# Reep4 (Receptor expression-enhancing protein 4), Rattus norvegicus

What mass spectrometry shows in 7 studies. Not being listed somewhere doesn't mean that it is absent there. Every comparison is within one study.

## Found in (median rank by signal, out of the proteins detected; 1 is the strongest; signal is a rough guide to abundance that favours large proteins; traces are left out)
* submandibular gland — rank 2900 of 4700 (1 study)
* NR8383 cells — rank 3300 of 6000 (1 study)
* primitive heart tube — rank 4700 of 7100 (1 study)
* INS-1E cells — rank 5800 of 10000 (1 study)

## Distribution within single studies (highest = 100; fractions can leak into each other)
* fractions of INS-1E cells: membranes 100, whole 34, nucleus 16, cytoplasm 13

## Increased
* angiotumoroids of primary rat breast tumor cells co-cultured with adipose-derived microvascular fragments in low-attachment culture vs spheroids of rat adipose-derived microvascular fragments grown in low-attachment culture | angiotumoroid (tumor cells plus microvascular fragments) vs microvascular fragment spheroid | 1.5× (n=4)

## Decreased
* membrane-enriched fraction of rat L6 myoblast cell line differentiated into myotubes | 1 day of differentiation vs undifferentiated myoblasts | 1.6× (n=3)
* membrane-enriched fraction of rat L6 myoblast cell line differentiated into myotubes | 3 days of differentiation vs undifferentiated myoblasts | 2.9× (n=3)
* membrane-enriched fraction of rat L6 myoblast cell line differentiated into myotubes | 7-day myotubes vs undifferentiated myoblasts | 3.6× (n=3)

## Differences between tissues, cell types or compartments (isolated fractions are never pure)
* Rattus norvegicus INS-1E cells | membrane fraction vs total lysate | 2.3× higher (n=3)

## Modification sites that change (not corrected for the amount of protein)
* S152 phosphorylation (Q4QQW1): differentiated rat L6 myotubes | aripiprazole vs untreated | 1.8× higher (n=4)
* S152 phosphorylation (Q4QQW1): differentiated rat L6 myotubes | hyperosmotic stress vs untreated | 2× higher (n=3)